## Sus scrofa GDP-mannose 4,6-dehydratase (GMDS)

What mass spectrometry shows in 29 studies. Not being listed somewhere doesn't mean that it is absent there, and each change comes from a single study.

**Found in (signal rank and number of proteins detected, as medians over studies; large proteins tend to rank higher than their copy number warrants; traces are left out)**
stomach fundus: #170 of 2400 (1 study)
stomach pylorus: #280 of 3000 (1 study)
peripheral blood mononuclear cells: #280 of 2800 (1 study)
ileum: #310 of 3300 (1 study)
pancreas: #580 of 6500 (2 studies, 500 to 660)
duodenum: #490 of 3500 (1 study)
cecum: #580 of 3500 (1 study)
jejunum (Sus scrofa domesticus with Porcine epidemic diarrhea virus): #350 of 1300 (1 study)
distal colon: #630 of 3200 (1 study)
jejunum: #410 of 1300 (1 study)
endometrium: #840 of 5100 (1 study)
jejunum: #700 of 3500 (1 study)
bladder urothelium: #320 of 490 (1 study)
pituitary gland: #1200 of 6400 (1 study)
breast: #720 of 2200 (1 study)
proximal colon: #950 of 3500 (1 study)
lung: #1300 of 4600 (1 study)
kidney: #1100 of 3300 (1 study)
liver: #1200 of 3700 (2 studies, 1100 to 1200)
small intestine submucosa: #720 of 1300 (1 study)
vocal fold: #810 of 1600 (1 study)
pancreatic ductal organoids: #2200 of 8300 (1 study)
lung: #1700 of 4200 (2 studies, 1100 to 2200)
heart: #1300 of 2400 (1 study)
cerebral cortex: #1900 of 4600 (1 study)
caudate nucleus: #2000 of 5100 (1 study)
airway leukocytes: #1400 of 2400 (1 study)
artery: #1400 of 2100 (1 study)
right atrium: #2300 of 5200 (1 study)
anterior pituitary cells: #2600 of 6400 (1 study)
granulosa cells: #2000 of 3700 (2 studies, 1800 to 2200)
left atrium: #2400 of 5200 (1 study)
lung upper lobe: #1900 of 2900 (1 study)
lung lower lobe: #2000 of 3200 (1 study)
left ventricle: #3400 of 5000 (1 study)

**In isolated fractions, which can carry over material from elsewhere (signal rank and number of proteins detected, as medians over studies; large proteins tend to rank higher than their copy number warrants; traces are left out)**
seminal plasma, extracellular vesicles: #160 of 1700 (3 studies, 77 to 350)
liver, cytosol: #240 of 1300 (1 study)
gastric parietal cells, tubulovesicles: #420 of 2400 (1 study)
gastric parietal cells, stimulation-associated vesicles: #500 of 2400 (1 study)